Chlorocebus sabaeus HADHB Hydroxyacyl-CoA dehydrogenase trifunctional multienzyme complex subunit beta

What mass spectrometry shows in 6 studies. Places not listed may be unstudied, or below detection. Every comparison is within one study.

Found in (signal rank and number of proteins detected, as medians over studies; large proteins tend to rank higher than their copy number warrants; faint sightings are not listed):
COS-7 cells — no. 340 of 7900 (1 study)
Vero E6 cells (Chlorocebus sabaeus with Severe acute respiratory syndrome coronavirus 2) — no. 530 of 4300 (5 studies, 150 to 1200)
Vero E6 cells — no. 930 of 5100 (2 studies, 520 to 1300)